Title: Homo sapiens CYP21A2 (Steroid 21-hydroxylase)

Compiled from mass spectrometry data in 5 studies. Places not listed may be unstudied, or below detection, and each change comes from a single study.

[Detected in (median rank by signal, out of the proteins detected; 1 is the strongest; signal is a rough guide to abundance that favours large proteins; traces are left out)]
- adrenal gland; #52 of 6300 (3 studies, 32 to 59)
- pheochromocytoma cells; #57 of 3600 (1 study)
- adrenal medulla; #77 of 2400 (1 study)